**Plasmodium falciparum PF3D7_1001000 (Plasmodium RESA N-terminal domain-containing protein)**

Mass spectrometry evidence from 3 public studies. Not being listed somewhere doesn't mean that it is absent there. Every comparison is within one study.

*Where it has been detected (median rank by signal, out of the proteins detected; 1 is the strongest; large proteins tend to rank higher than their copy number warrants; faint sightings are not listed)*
asexual blood stage (Plasmodium falciparum with Homo sapiens) — #2100 of 5900 (1 study)
cultured cells — #1800 of 3500 (1 study)
gametocytes — #3100 of 4700 (1 study)

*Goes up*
Plasmodium falciparum gametocytes in cultured human red blood cells | GD1 knockout vs wild type, day 3 | 1.6x (n=5)

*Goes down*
Plasmodium falciparum IGP2 gametocytes in cultured human red blood cells | DPL deletion vs wild type, day 9 | 1.7x (n=4)